## Homo sapiens Protein SGT1 homolog (A8K7W3)

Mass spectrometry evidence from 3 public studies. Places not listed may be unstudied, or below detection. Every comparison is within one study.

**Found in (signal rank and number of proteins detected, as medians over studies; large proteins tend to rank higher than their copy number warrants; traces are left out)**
- TIG-3 cells: #770 of 6700 (1 study)
- RKO cells: #4400 of 7400 (1 study)
- HEK293 cells: #5500 of 8200 (1 study)
- A549 cells: #5700 of 8200 (1 study)

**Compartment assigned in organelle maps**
- cytosol: HEK293 cells